**Macaca mulatta TUBB (Tubulin beta chain) [P69895]**

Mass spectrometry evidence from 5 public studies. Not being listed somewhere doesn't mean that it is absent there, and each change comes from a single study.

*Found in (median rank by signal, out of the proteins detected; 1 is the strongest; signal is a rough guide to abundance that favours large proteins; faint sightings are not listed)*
entorhinal cortex  rank 15 of 1300 (1 study)
facial skin  rank 84 of 3400 (1 study)
dorsolateral prefrontal cortex  rank 49 of 1100 (1 study)
primary visual cortex  rank 58 of 1200 (1 study)
skeletal muscle  rank 460 of 2000 (1 study)
seminal plasma  rank 1100 of 1600 (1 study)

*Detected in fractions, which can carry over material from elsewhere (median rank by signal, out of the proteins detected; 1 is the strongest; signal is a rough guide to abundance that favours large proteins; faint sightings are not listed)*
lens nucleus, water-insoluble fraction  rank 67 of 270 (1 study)

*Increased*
water-insoluble vs water-soluble fraction, young — lens nucleus of female rhesus macaques — 6.7× (n=4)

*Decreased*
gestation day 135 vs day 85 — albumin-depleted amniotic fluid from pregnant rhesus macaques — 1.4× (n=7)